## Plasmodium berghei PBANKA_1206100 – eukaryotic translation initiation factor 3 subunit D, putative

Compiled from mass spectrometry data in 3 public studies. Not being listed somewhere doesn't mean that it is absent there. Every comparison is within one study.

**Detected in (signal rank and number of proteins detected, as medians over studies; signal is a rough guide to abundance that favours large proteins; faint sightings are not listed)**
  zygotes	rank 180 of 1200 (1 study)
  salivary gland (Anopheles gambiae with Plasmodium berghei)	rank 550 of 3000 (1 study)
  schizonts	rank 670 of 1800 (1 study)

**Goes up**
  Plasmodium berghei infection vs uninfected [salivary glands of adult female Anopheles gambiae mosquitoes]: quantified only in P. berghei infected (n=3)